Title: Uncharacterized protein C16H5.12c (SPBC16H5.12c), Schizosaccharomyces pombe

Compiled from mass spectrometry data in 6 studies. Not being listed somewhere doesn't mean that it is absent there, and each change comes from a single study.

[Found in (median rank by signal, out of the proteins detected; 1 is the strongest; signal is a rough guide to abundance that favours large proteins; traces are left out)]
cultured cells: rank 540 of 1800 (4 studies, 310 to 690)

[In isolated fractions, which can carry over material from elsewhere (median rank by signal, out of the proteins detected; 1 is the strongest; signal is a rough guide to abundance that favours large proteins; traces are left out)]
cultured cells, culture medium: rank 260 of 2800 (1 study)

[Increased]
fission yeast p41-nmt1:slp1 cells grown in EMM; thiamine (5 h, slp1 repression) vs 0 h: 1.6× (n=4)
fission yeast p41-nmt1:slp1 cells grown in EMM; thiamine (6 h, slp1 repression) vs 0 h: 1.5× (n=4)
Schizosaccharomyces pombe whole-cell lysates; phosphate-free medium for 4 h vs before starvation: 1.4×
Schizosaccharomyces pombe whole-cell lysates; phosphate-free medium for 8 h vs before starvation: 1.7×
Schizosaccharomyces pombe whole-cell lysates; phosphate-free medium for 12 h vs before starvation: 1.8×
Schizosaccharomyces pombe whole-cell lysates; phosphate-free medium for 24 h vs before starvation: 1.7×